pilJ, Protein PilJ, Pseudomonas aeruginosa

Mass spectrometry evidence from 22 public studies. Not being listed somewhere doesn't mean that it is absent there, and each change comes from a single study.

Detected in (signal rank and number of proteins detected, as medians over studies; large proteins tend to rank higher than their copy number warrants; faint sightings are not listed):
- cultured cells (Pseudomonas aeruginosa with Achromobacter xylosoxidans) | rank 180 of 840 (1 study)
- cultured cells (Pseudomonas aeruginosa with Pseudomonas phage WCHPA-P1) | rank 410 of 3400 (1 study)
- cultured cells | rank 380 of 2700 (16 studies, middle half 240 to 710)
- intracellular in epithelial cells (Pseudomonas aeruginosa with Homo sapiens) | rank 490 of 4200 (1 study)
- cultured cells (Pseudomonas aeruginosa with Pseudomonas phage phiKZ) | rank 450 of 3000 (2 studies, 250 to 660)
- pellicle biofilm | rank 1100 of 1800 (1 study)

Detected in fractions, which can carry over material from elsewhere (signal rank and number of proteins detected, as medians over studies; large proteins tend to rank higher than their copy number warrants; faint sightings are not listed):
- cultured cells, membranes | rank 170 of 3600 (1 study)
- cultured cells, extracellular vesicles | rank 360 of 1500 (2 studies, 240 to 490)

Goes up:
- carbenicillin (4 h) vs untreated 4 h control [Pseudomonas aeruginosa clinical isolate LESB58 grown in cation-adjusted Mueller-Hinton broth]: 1.5× (n=4)
- nutrient-replete growth vs 48 h nitrogen starvation [Pseudomonas aeruginosa UCBPP-PA14 cells in MOPS minimal medium]: 1.7× (n=4)

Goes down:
- lon disruption mutant vs wild type, at 0 min after spectinomycin [Pseudomonas aeruginosa PAO1 cells grown in LB]: 1.7× (n=3)
- 10 µM D3 vs DMSO [Pseudomonas aeruginosa PAO1 cells]: 1.5× (n=4)